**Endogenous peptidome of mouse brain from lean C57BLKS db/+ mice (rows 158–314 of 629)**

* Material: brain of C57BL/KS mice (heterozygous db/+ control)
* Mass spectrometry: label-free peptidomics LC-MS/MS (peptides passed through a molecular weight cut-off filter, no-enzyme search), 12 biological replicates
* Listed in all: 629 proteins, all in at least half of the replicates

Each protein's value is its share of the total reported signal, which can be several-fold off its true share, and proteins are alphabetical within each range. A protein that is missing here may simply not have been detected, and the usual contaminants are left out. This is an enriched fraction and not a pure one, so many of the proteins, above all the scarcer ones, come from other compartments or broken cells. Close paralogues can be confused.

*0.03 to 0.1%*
* Acp2
* Aldoc
* Apoa2
* App
* Atp5mg
* Atp6v0a1
* Calm3/Calm2/Calm1
* Calr
* Calu
* Clasp2
* Cltb
* Cplx2
* Crip2
* Cryab
* Dazap2
* Dmtn
* Dpysl3
* Eif4g3
* Ftl1
* Fxn
* Gdap1
* Gls
* Got1
* Grp
* Gse1
* Hmgn2
* Hnrnpdl
* Ica1
* Khsrp
* Lasp1
* Lgmn
* Ndufa8
* Ndufs6
* Ndufs8
* Ndufv2
* Nefm
* Nsf
* Pcmt1
* Pfdn5
* Pin1
* Pqbp1
* Prdx2
* Psmb4
* Psmc1
* Ptprn
* Ptprn2
* Rabif
* Rad23b
* Rcn2
* Scarb2
* Serpine2
* Slc25a5
* Slc32a1
* Srsf3
* Syn1
* Ube2l3
* Uqcrh
* Vcp
* Ywhab
* Zyx

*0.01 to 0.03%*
* Actr3
* Aplp1
* Atox1
* Atp5f1e
* Atp5pb
* Atp6v1a
* Atp6v1f
* Atp6v1g1
* Ca2
* Cdc42ep2
* Clns1a
* Cox8a
* Crmp1
* Ctsf
* D430041D05Rik
* Dbn1
* Dld
* Dnajc6
* Efhd2
* Eno1
* Epn2
* Fdx2
* Gaa
* Gmfb
* Gorasp2
* Gpi
* Gpm6a
* Hcrt
* Hnrnpk
* Hpca/Hpcal1
* Hspa8
* Hspb1
* Ldhb
* Lrp1
* Mag
* Man2b1
* Marcks
* Micos13
* Mtatp6
* Myadm
* Myl12b/Myl9
* Myl6
* Napb
* Ndufa12
* Ndufb10
* Ndufb11
* Ndufv3
* Nenf
* Nme1
* Nsg2
* Pcbp2
* Pcp2
* Pcp4
* Pdcd10
* Pea15
* Pgk1
* Pgp
* Picalm
* Pld3
* Pnpo
* Prkcg
* Psmb1
* Psmb7
* Ptges3
* Ptma
* Q8C3W1 – Uncharacterized protein C1orf198 homolog
* Rab11fip5
* Rabac1
* Rbm3
* Rplp1
* Rps19
* Rps29
* Scamp1
* Scamp5
* Sf3b5
* Sirpa
* Slc1a2
* Slc23a2
* Slc25a4
* Slc6a11
* Slc6a7
* Snx3
* Spock1
* Sub1
* Syp
* Tomm22
* Tomm6
* Tpp1
* Tubb3
* Tubb6
* Uba52/Rps27a/Ubb/…
* Ubqln1
* Ubqln4
* Umad1
* Vdac2
* Vdac3
* Wipf3